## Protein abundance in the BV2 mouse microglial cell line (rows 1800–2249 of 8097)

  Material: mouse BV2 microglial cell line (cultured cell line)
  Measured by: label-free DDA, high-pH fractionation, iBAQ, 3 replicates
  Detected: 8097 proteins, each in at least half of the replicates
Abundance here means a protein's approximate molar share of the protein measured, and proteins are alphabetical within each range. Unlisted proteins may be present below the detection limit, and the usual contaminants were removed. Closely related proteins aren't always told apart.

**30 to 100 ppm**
  Aaas Aladin
  Aacs Acetoacetyl-CoA synthetase
  Abcb7 Iron-sulfur clusters transporter ABCB7, mitochondrial
  Abhd14b Putative protein-lysine deacylase ABHD14B
  Abitram Protein Abitram
  Abr Active breakpoint cluster region-related protein
  Acadvl Very long-chain specific acyl-CoA dehydrogenase, mitochondrial
  Acox1 Peroxisomal acyl-coenzyme A oxidase 1
  Acox3 Peroxisomal acyl-coenzyme A oxidase 3
  Acp5 Tartrate-resistant acid phosphatase type 5
  Acsl5 Long-chain-fatty-acid--CoA ligase 5
  Actr1b Beta-centractin
  Adprh ADP-ribosylhydrolase ARH1
  Agfg1 Arf-GAP domain and FG repeat-containing protein 1
  Ahcyl2 Putative adenosylhomocysteinase 3
  Aim2 Interferon-inducible protein AIM2
  Akap8 A-kinase anchor protein 8
  Akr1e2 1,5-anhydro-D-fructose reductase
  Akr7a2 Aflatoxin B1 aldehyde reductase member 2
  Akt1 RAC-alpha serine/threonine-protein kinase
  Ankfy1 Rabankyrin-5
  Ap1s1 AP-1 complex subunit sigma-1A
  Apbb1ip Amyloid beta A4 precursor protein-binding family B member 1-interacting protein
  Apmap Adipocyte plasma membrane-associated protein
  Apobr Apolipoprotein B receptor
  Arfgap2 ADP-ribosylation factor GTPase-activating protein 2
  Arfip1 Arfaptin-1
  Arl2 ADP-ribosylation factor-like protein 2
  Arrb1 Beta-arrestin-1
  Arsb Arylsulfatase B
  Atg5 Autophagy protein 5
  Atxn2l Ataxin-2-like protein
  Aup1 Lipid droplet-regulating VLDL assembly factor AUP1
  Bcas2 Pre-mRNA-splicing factor SPF27
  Btk Tyrosine-protein kinase BTK
  C1qc Complement C1q subcomponent subunit C
  Capn1 Calpain-1 catalytic subunit
  Casp6 Caspase-6
  Cbr4 3-oxoacyl-[acyl-carrier-protein] reductase
  Ccdc86 Coiled-coil domain-containing protein 86
  Ccnb1 G2/mitotic-specific cyclin-B1
  Ccs Copper chaperone for superoxide dismutase
  Cd180 CD180 antigen
  Cd2ap CD2-associated protein
  Cdk2 Cyclin-dependent kinase 2
  Cdk4 Cyclin-dependent kinase 4
  Cdk7 Cyclin-dependent kinase 7
  Cetn2 Centrin-2
  Chchd5 Coiled-coil-helix-coiled-coil-helix domain-containing protein 5
  Chd4 Chromodomain-helicase-DNA-binding protein 4
  Chmp1b1 Charged multivesicular body protein 1B1
  Ciao1 Probable cytosolic iron-sulfur protein assembly protein CIAO1
  Ciapin1 Anamorsin
  Cisd3 CDGSH iron-sulfur domain-containing protein 3, mitochondrial
  Cmc2 COX assembly mitochondrial protein 2 homolog
  Cmtm3 CKLF-like MARVEL transmembrane domain-containing protein 3
  Cmtm7 CKLF-like MARVEL transmembrane domain-containing protein 7
  Coasy Bifunctional coenzyme A synthase
  Commd1 COMM domain-containing protein 1
  Commd2 COMM domain-containing protein 2
  Commd3 COMM domain-containing protein 3
  Commd4 COMM domain-containing protein 4
  Commd5 COMM domain-containing protein 5
  Comtd1 Catechol O-methyltransferase domain-containing protein 1
  Cops7b COP9 signalosome complex subunit 7b
  Coq9 Ubiquinone biosynthesis protein COQ9, mitochondrial
  Coro7 Coronin-7
  Cox15 Heme A synthase COX15
  Cox7a2 Cytochrome c oxidase subunit 7A2, mitochondrial
  Cpsf3 Cleavage and polyadenylation specificity factor subunit 3
  Cpt2 Carnitine O-palmitoyltransferase 2, mitochondrial
  Crkl Crk-like protein
  Crlf3 Cytokine receptor-like factor 3
  Cryzl1 Quinone oxidoreductase-like protein 1
  Cuedc2 CUE domain-containing protein 2
  Cul2 Cullin-2
  Cul3 Cullin-3
  Cwc15 Spliceosome-associated protein CWC15 homolog
  Cwc27 Spliceosome-associated protein CWC27 homolog
  Cyfip1 Cytoplasmic FMR1-interacting protein 1
  Cyria CYFIP-related Rac1 interactor A
  Czib CXXC motif containing zinc binding protein
  Dap Death-associated protein 1
  Dap3 Small ribosomal subunit protein mS29
  Dcaf8 DDB1- and CUL4-associated factor 8
  Dctn6 Dynactin subunit 6
  Ddx20 Probable ATP-dependent RNA helicase DDX20
  Degs1 Sphingolipid delta(4)-desaturase DES1
  Dennd10 DENN domain-containing protein 10
  Dera Deoxyribose-phosphate aldolase
  Derl1 Derlin-1
  Dglucy D-glutamate cyclase, mitochondrial
  Dhrs1 Dehydrogenase/reductase SDR family member 1
  Dhrs4 Dehydrogenase/reductase SDR family member 4
  Dhrs7b Dehydrogenase/reductase SDR family member 7B
  Diaph1 Protein diaphanous homolog 1
  Dimt1 Dimethyladenosine transferase
  Dis3 Exosome complex exonuclease RRP44
  Dlgap4 Disks large-associated protein 4
  Dnaja3 DnaJ homolog subfamily A member 3, mitochondrial
  Dnajc11 DnaJ homolog subfamily C member 11
  Dnajc13 DnaJ heat shock protein family (Hsp40) member C13
  Dnajc9 DnaJ homolog subfamily C member 9
  Dnase2 Deoxyribonuclease-2-alpha
  Dnmt1 DNA (cytosine-5)-methyltransferase 1
  Dnmt3a DNA (cytosine-5)-methyltransferase 3A
  Dnttip2 Deoxynucleotidyltransferase terminal-interacting protein 2
  Dpm3 Dolichol-phosphate mannosyltransferase subunit 3
  Dr1 Protein Dr1
  Drap1 Dr1-associated corepressor
  Eci2 Enoyl-CoA delta isomerase 2
  Ecpas Proteasome adapter and scaffold protein ECM29
  Eif2b2 Translation initiation factor eIF2B subunit beta
  Eif2b3 Translation initiation factor eIF2B subunit gamma
  Eif2b4 Translation initiation factor eIF2B subunit delta
  Eipr1 EARP and GARP complex-interacting protein 1
  Elac2 Zinc phosphodiesterase ELAC protein 2
  Elp1 Elongator complex protein 1
  Emc3 ER membrane protein complex subunit 3
  Eml2 Echinoderm microtubule-associated protein-like 2
  Eml4 Echinoderm microtubule-associated protein-like 4
  Enoph1 Enolase-phosphatase E1
  Epb41l1 Band 4.1-like protein 1
  Exosc1 Exosome complex component CSL4
  Exosc3 Exosome complex component RRP40
  Exosc4 Exosome complex component RRP41
  Exosc6 Exosome complex component MTR3
  Exosc8 Exosome complex component RRP43
  Fahd2a Oxaloacetate tautomerase Fahd2a, mitochondrial
  Fam20c Extracellular serine/threonine protein kinase FAM20C
  Fam3c Protein FAM3C
  Fam98b Protein FAM98B
  Fcgr2 Low affinity immunoglobulin gamma Fc region receptor II
  Fkbp15 FK506-binding protein 15
  Flii Protein flightless-1 homolog
  Ftsj3 pre-rRNA 2'-O-ribose RNA methyltransferase FTSJ3
  Fxr1 RNA-binding protein FXR1
  Gaa Lysosomal alpha-glucosidase
  Gapvd1 GTPase-activating protein and VPS9 domain-containing protein 1
  Gatd1 Glutamine amidotransferase-like class 1 domain-containing protein 1
  Gclc Glutamate--cysteine ligase catalytic subunit
  Gdi1 Rab GDP dissociation inhibitor alpha
  Get4 Golgi to ER traffic protein 4 homolog
  Gfm2 Ribosome-releasing factor 2, mitochondrial
  Gga2 ADP-ribosylation factor-binding protein GGA2
  Gid8 Glucose-induced degradation protein 8 homolog
  Glipr2 Golgi-associated plant pathogenesis-related protein 1
  Glrx5 Glutaredoxin-related protein 5, mitochondrial
  Gltp Glycolipid transfer protein
  Gmip GEM-interacting protein
  Gmppa Mannose-1-phosphate guanylyltransferase regulatory subunit alpha
  Gmpr2 GMP reductase 2
  Gng5 Guanine nucleotide-binding protein G(I)/G(S)/G(O) subunit gamma-5
  Golt1b Vesicle transport protein GOT1B
  Grwd1 Glutamate-rich WD repeat-containing protein 1
  Gsdmd Gasdermin-D
  Gstm5 Glutathione S-transferase Mu 5
  Gtf3c6 General transcription factor 3C polypeptide 6
  Gtpbp4 GTP-binding protein 4
  H2bc7/Hist1h2bp/H2bc12/… Histone H2B type 1-F/J/L
  Hacd3 Very-long-chain (3R)-3-hydroxyacyl-CoA dehydratase 3
  Hccs Holocytochrome c-type synthase
  Hdac2 Histone deacetylase 2
  Hddc2 5'-deoxynucleotidase HDDC2
  Hgs Hepatocyte growth factor-regulated tyrosine kinase substrate
  Hibch 3-hydroxyisobutyryl-CoA hydrolase, mitochondrial
  Hikeshi Protein Hikeshi
  Hp1bp3 Heterochromatin protein 1-binding protein 3
  Hspbp1 Hsp70-binding protein 1
  Ifi204 Interferon-activable protein 204
  Ift22 Intraflagellar transport protein 22 homolog
  Ik Protein Red
  Imp3 U3 small nucleolar ribonucleoprotein protein IMP3
  Imp4 U3 small nucleolar ribonucleoprotein protein IMP4
  Ipo4 Importin-4
  Irf5 Interferon regulatory factor 5
  Iscu Iron-sulfur cluster assembly enzyme ISCU
  Isoc1 Isochorismatase domain-containing protein 1
  Isoc2a Isochorismatase domain-containing protein 2A
  Jagn1 Protein jagunal homolog 1
  Kcnab2 Voltage-gated potassium channel subunit beta-2
  Kpna2 Importin subunit alpha-1
  Kpna6 Importin subunit alpha-7
  Lactb Serine beta-lactamase-like protein LACTB, mitochondrial
  Lamtor2 Ragulator complex protein LAMTOR2
  Lancl1 Glutathione S-transferase LANCL1
  Larp1 La-related protein 1
  Ldah Lipid droplet-associated hydrolase
  Lin7c Protein lin-7 homolog C
  Llph Protein LLP homolog
  Lrp1 Prolow-density lipoprotein receptor-related protein 1
  Lsm3 U6 snRNA-associated Sm-like protein LSm3
  Lxn Latexin
  Magt1 Dolichyl-diphosphooligosaccharide--protein glycosyltransferase subunit MAGT1
  Mak16 Protein MAK16 homolog
  Man2b1 Lysosomal alpha-mannosidase
  Mapk3 Mitogen-activated protein kinase 3
  Marchf5 E3 ubiquitin-protein ligase MARCHF5
  Mavs Mitochondrial antiviral-signaling protein
  Max Protein max
  Mccc2 Methylcrotonoyl-CoA carboxylase beta chain, mitochondrial
  Mcee Methylmalonyl-CoA epimerase, mitochondrial
  Mfsd1 Lysosomal dipeptide transporter MFSD1
  Micos10 MICOS complex subunit Mic10
  Mlkl Mixed lineage kinase domain-like protein
  Mmut Methylmalonyl-CoA mutase, mitochondrial
  Mob1a MOB kinase activator 1A
  Mob4 MOB-like protein phocein
  Mogs Mannosyl-oligosaccharide glucosidase
  Mpi Mannose-6-phosphate isomerase
  Mrpl1 Large ribosomal subunit protein uL1m
  Mrpl14 Large ribosomal subunit protein uL14m
  Mrpl15 Large ribosomal subunit protein uL15m
  Mrpl18 Large ribosomal subunit protein uL18m
  Mrpl19 Large ribosomal subunit protein bL19m
  Mrpl2 Large ribosomal subunit protein uL2m
  Mrpl21 Large ribosomal subunit protein bL21m
  Mrpl23 Large ribosomal subunit protein uL23m
  Mrpl24 Large ribosomal subunit protein uL24m
  Mrpl28 Large ribosomal subunit protein bL28m
  Mrpl34 Large ribosomal subunit protein bL34m
  Mrpl37 Large ribosomal subunit protein mL37
  Mrpl40 Large ribosomal subunit protein mL40
  Mrpl41 Large ribosomal subunit protein mL41
  Mrpl53 Large ribosomal subunit protein mL53
  Mrpl54 Large ribosomal subunit protein mL54
  Mrpl57 Large ribosomal subunit protein mL63
  Mrpl9 Large ribosomal subunit protein bL9m
  Mrps18b Small ribosomal subunit protein mS40
  Mrps22 Small ribosomal subunit protein mS22
  Mrps25 Small ribosomal subunit protein mS25
  Mrps26 Small ribosomal subunit protein mS26
  Mrps30 Large ribosomal subunit protein mL65
  Mrps35 Small ribosomal subunit protein mS35
  Mrps7 Small ribosomal subunit protein uS7m
  Mrrf Ribosome-recycling factor, mitochondrial
  Msx1/Msx3/Msx2 Homeobox protein MSX-1
  Mt-Cyb Cytochrome b
  Mta2 Metastasis-associated protein MTA2
  Mtarc2 Mitochondrial amidoxime reducing component 2
  Mtrex Exosome RNA helicase MTR4
  Myo5a Unconventional myosin-Va
  Naa25 N-alpha-acetyltransferase 25, NatB auxiliary subunit
  Nae1 NEDD8-activating enzyme E1 regulatory subunit
  Nagk N-acetyl-D-glucosamine kinase
  Napg Gamma-soluble NSF attachment protein
  Nat10 RNA cytidine acetyltransferase
  Naxd ATP-dependent (S)-NAD(P)H-hydrate dehydratase
  Ncbp2 Nuclear cap-binding protein subunit 2
  Ncoa5 Nuclear receptor coactivator 5
  Ncstn Nicastrin
  Ndc1 Nucleoporin NDC1
  Ndufaf3 NADH dehydrogenase [ubiquinone] 1 alpha subcomplex assembly factor 3
  Ndufb1 NADH dehydrogenase [ubiquinone] 1 beta subcomplex subunit 1
  Ndufb11 NADH dehydrogenase [ubiquinone] 1 beta subcomplex subunit 11, mitochondrial
  Nemf Ribosome quality control complex subunit NEMF
  Nmt2 Glycylpeptide N-tetradecanoyltransferase 2
  Nob1 RNA-binding protein NOB1
  Noc4l Nucleolar complex protein 4 homolog
  Npepl1 Probable aminopeptidase NPEPL1
  Nploc4 Nuclear protein localization protein 4 homolog
  Nt5c 5'(3')-deoxyribonucleotidase, cytosolic type
  Ntmt1 N-terminal Xaa-Pro-Lys N-methyltransferase 1
  Nubp2 Cytosolic Fe-S cluster assembly factor NUBP2
  Nucb2 Nucleobindin-2
  Nudcd1 NudC domain-containing protein 1
  Nudt14 Uridine diphosphate glucose pyrophosphatase NUDT14
  Nup205 Nucleoporin 205
  Nup214 Nuclear pore complex protein Nup214
  Nup35 Nucleoporin NUP35
  Nup54 Nuclear pore complex protein Nup54
  Nup58 Nucleoporin p58/p45
  Nup85 Nuclear pore complex protein Nup85
  Nup88 Nuclear pore complex protein Nup88
  Nup98 Nuclear pore complex protein Nup98-Nup96
  Odr4 Protein odr-4 homolog
  Opa1 Dynamin-like GTPase OPA1, mitochondrial
  Ormdl2 ORM1-like protein 2
  Oxsr1 Serine/threonine-protein kinase OSR1
  Pabpn1 Polyadenylate-binding protein 2
  Paox Peroxisomal N(1)-acetyl-spermine/spermidine oxidase
  Pcbd2 Pterin-4-alpha-carbinolamine dehydratase 2
  Pcyox1l Prenylcysteine oxidase 1-like
  Pdcd10 Programmed cell death protein 10
  Pdhx Pyruvate dehydrogenase protein X component, mitochondrial
  Pdlim5 PDZ and LIM domain protein 5
  Pds5a Sister chromatid cohesion protein PDS5 homolog A
  Pdxdc1 Pyridoxal-dependent decarboxylase domain-containing protein 1
  Pecr Peroxisomal trans-2-enoyl-CoA reductase
  Peds1 Plasmanylethanolamine desaturase 1
  Pelp1 Proline-, glutamic acid- and leucine-rich protein 1
  Pex14 Peroxisomal membrane protein PEX14
  Pex19 Peroxisomal biogenesis factor 19
  Pgm2 Phosphopentomutase
  Pip4k2c Phosphatidylinositol 5-phosphate 4-kinase type-2 gamma
  Pld4 5'-3' exonuclease PLD4
  Plekho2 Pleckstrin homology domain-containing family O member 2
  Plod3 Multifunctional procollagen lysine hydroxylase and glycosyltransferase LH3
  Plrg1 Pleiotropic regulator 1
  Plxnb2 Plexin-B2
  Pmvk Phosphomevalonate kinase
  Pnn Pinin
  Pnpt1 Polyribonucleotide nucleotidyltransferase 1, mitochondrial
  Poldip2 Polymerase delta-interacting protein 2
  Polr1c DNA-directed RNA polymerases I and III subunit RPAC1
  Polr2l DNA-directed RNA polymerases I, II, and III subunit RPABC5
  Pon2 Serum paraoxonase/arylesterase 2
  Pop5 Ribonuclease P/MRP protein subunit POP5
  Ppm1a Protein phosphatase 1A
  Ppp1r18 Phostensin
  Ppp1r8 Nuclear inhibitor of protein phosphatase 1
  Ppp6r3 Serine/threonine-protein phosphatase 6 regulatory subunit 3
  Pqbp1 Polyglutamine-binding protein 1
  Prkcd Protein kinase C delta type
  Prpf3 U4/U6 small nuclear ribonucleoprotein Prp3
  Prpf40a Pre-mRNA-processing factor 40 homolog A
  Prpf6 Pre-mRNA-processing factor 6
  Prpsap1 Phosphoribosyl pyrophosphate synthase-associated protein 1
  Prrc1 Protein PRRC1
  Psmd10 26S proteasome non-ATPase regulatory subunit 10
  Ptges2 Prostaglandin E synthase 2
  Ptgr3 Prostaglandin reductase-3
  Pwp1 Periodic tryptophan protein 1 homolog
  Rab35 Ras-related protein Rab-35
  Rab5b Ras-related protein Rab-5B
  Rab8b Ras-related protein Rab-8B
  Rabac1 Prenylated Rab acceptor protein 1
  Rad21 Double-strand-break repair protein rad21 homolog
  Ranbp2 E3 SUMO-protein ligase RanBP2
  Rap2b Ras-related protein Rap-2b
  Rassf2 Ras association domain-containing protein 2
  Rbm17 Splicing factor 45
  Rbm38/Rbm24 RNA-binding protein 38
  Rela Transcription factor p65
  Rexo2 Oligoribonuclease, mitochondrial
  Rfc2 Replication factor C subunit 2
  Rfc3 Replication factor C subunit 3
  Rfc4 Replication factor C subunit 4
  Rfc5 Replication factor C subunit 5
  Rilpl2 RILP-like protein 2
  Ripk1 Receptor-interacting serine/threonine-protein kinase 1
  Rnaseh2a Ribonuclease H2 subunit A
  Rnaseh2c Ribonuclease H2 subunit C
  Rnps1 RNA-binding protein with serine-rich domain 1
  Rpe Ribulose-phosphate 3-epimerase
  Rpf2 Ribosome production factor 2 homolog
  Rpl7l1 Large ribosomal subunit protein uL30-like 1
  Rrp1b Ribosomal RNA processing protein 1 homolog B
  Rrp9 U3 small nucleolar RNA-interacting protein 2
  RtcA RNA 3'-terminal phosphate cyclase
  Rtn1 Reticulon-1
  S100a1 Protein S100-A1
  S100a11 Protein S100-A11
  Sar1a Small COPII coat GTPase SAR1A
  Sart3 Spliceosome associated factor 3, U4/U6 recycling protein
  Sdhaf4 Succinate dehydrogenase assembly factor 4, mitochondrial
  Sec23ip SEC23-interacting protein
  Sec24c SEC24 homolog C, COPII coat complex component
  Selenof Selenoprotein F
  Selenoh Selenoprotein H
  Septin9 Septin-9
  Serpinb9 Leukocyte elastase inhibitor
  Sh3bgrl2 SH3 domain-binding glutamic acid-rich-like protein 2
  Sh3gl1 Endophilin-A2
  Slc7a8 Large neutral amino acids transporter small subunit 2
  Smap1 Stromal membrane-associated protein 1
  Smap2 Stromal membrane-associated protein 2
  Smarca5 SWI/SNF-related matrix-associated actin-dependent regulator of chromatin subfamily A member 5
  Smc1a Structural maintenance of chromosomes protein 1A
  Smc3 Structural maintenance of chromosomes protein 3
  Sms Spermine synthase
  Smyd5 Protein-lysine N-trimethyltransferase SMYD5
  Snap29 Synaptosomal-associated protein 29
  Snapin SNARE-associated protein Snapin
  Snx4 Sorting nexin-4
  Spag7 Sperm-associated antigen 7
  Spg21 Maspardin
  Spns1 Protein spinster homolog 1
  Sptlc1 Serine palmitoyltransferase 1
  Sptlc2 Serine palmitoyltransferase 2
  Srp19 Signal recognition particle 19 kDa protein
  Srsf11 Serine and arginine-rich splicing factor 11
  Srsf9 Serine/arginine-rich splicing factor 9
  Ssu72 RNA polymerase II subunit A C-terminal domain phosphatase SSU72
  Stard5 StAR-related lipid transfer protein 5
  Stk24 Serine/threonine-protein kinase 24
  Stub1 E3 ubiquitin-protein ligase CHIP
  Stx4 Syntaxin-4
  Syngr2 Synaptogyrin-2
  Synj2bp Synaptojanin-2-binding protein
  Tango2 Transport and Golgi organization 2 homolog
  Tars2 Threonine--tRNA ligase, mitochondrial
  Tbc1d13 TBC1 domain family member 13
  Tbl3 Transducin beta-like protein 3
  Tbrg4 FAST kinase domain-containing protein 4
  Tex264 Testis-expressed protein 264 homolog
  Tex30 Testis-expressed protein 30
  Tfam Transcription factor A, mitochondrial
  Thoc6 THO complex subunit 6 homolog
  Thrap3 Thyroid hormone receptor-associated protein 3
  Timm17a Mitochondrial import inner membrane translocase subunit Tim17-A
  Tmem11 Transmembrane protein 11, mitochondrial
  Tmem126a Transmembrane protein 126A
  Tmem214 Transmembrane protein 214
  Tmem97 Sigma intracellular receptor 2
  Tmem9b Transmembrane protein 9B
  Tmlhe Trimethyllysine dioxygenase, mitochondrial
  Tnfaip2 Tumor necrosis factor alpha-induced protein 2
  Tnfrsf26 Tumor necrosis factor receptor superfamily member 26
  Tra2a Transformer-2 protein homolog alpha
  Trip13 Pachytene checkpoint protein 2 homolog
  Trmt10c tRNA methyltransferase 10 homolog C
  Trmt112 Multifunctional methyltransferase subunit TRM112-like protein
  Trmt2a tRNA (uracil-5-)-methyltransferase homolog A
  Trmt61a tRNA (adenine(58)-N(1))-methyltransferase catalytic subunit TRMT61A
  Tst Thiosulfate sulfurtransferase
  Ttll12 Tubulin--tyrosine ligase-like protein 12
  Tubg1 Tubulin gamma-1 chain
  U2surp U2 snRNP-associated SURP motif-containing protein
  Uba3 NEDD8-activating enzyme E1 catalytic subunit
  Uba6 Ubiquitin-like modifier-activating enzyme 6
  Ubtf Nucleolar transcription factor 1
  Ufd1 Ubiquitin recognition factor in ER-associated degradation protein 1
  Ufsp2 Ufm1-specific protease 2
  Uqcc5 Ubiquinol-cytochrome c reductase complex assembly factor 5
  Urod Uroporphyrinogen decarboxylase
  Utp15 U3 small nucleolar RNA-associated protein 15 homolog
  Vma12 Vacuolar ATPase assembly protein VMA12
  Vps11 Vacuolar protein sorting-associated protein 11 homolog
  Vps16 Vacuolar protein sorting-associated protein 16 homolog
  Vps26c Vacuolar protein sorting-associated protein 26C
  Vps33a Vacuolar protein sorting-associated protein 33A
  Vps35l VPS35 endosomal protein-sorting factor-like
  Vps36 Vacuolar protein-sorting-associated protein 36
  Vps4a Vacuolar protein sorting-associated protein 4A
  Vps52 Vacuolar protein sorting-associated protein 52 homolog
  Wasf2 Actin-binding protein WASF2
  Washc1 WASH complex subunit 1
  Washc2 WASH complex subunit 2
  Wdr18 WD repeat-containing protein 18
  Wdr3 WD repeat-containing protein 3
  Wdr4 tRNA (guanine-N(7)-)-methyltransferase non-catalytic subunit WDR4
  Xrn2 5'-3' exoribonuclease 2
  Yars2 Tyrosine--tRNA ligase, mitochondrial
  Yme1l1 ATP-dependent zinc metalloprotease YME1L1
  Ythdf3 YTH domain-containing family protein 3
  Zmpste24 CAAX prenyl protease 1 homolog
  Znf622 Cytoplasmic 60S subunit biogenesis factor ZNF622
  Znf706 Zinc finger protein 706
  Zpr1 Zinc finger protein ZPR1